== hutI Imidazolonepropionase in Klebsiella pneumoniae ==

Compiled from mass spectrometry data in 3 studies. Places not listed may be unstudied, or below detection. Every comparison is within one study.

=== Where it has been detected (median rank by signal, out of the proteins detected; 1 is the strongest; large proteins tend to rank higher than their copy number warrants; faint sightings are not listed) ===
- cultured cells; rank 570 of 1700 (3 studies, 270 to 700)

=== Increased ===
- resistant vs sensitive strain, both grown with 5.8 µmol/L PaDBS1R1 — PaDBS1R1-resistant Klebsiella pneumoniae grown in LB medium vs PaDBS1R1-sensitive Klebsiella pneumoniae grown in LB medium — 3.7-fold (n=3)

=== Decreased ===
- PaDBS1R1 (5.8 µmol/L) vs untreated, in sensitive strain — PaDBS1R1-sensitive Klebsiella pneumoniae grown in LB medium — 3.6-fold (n=3)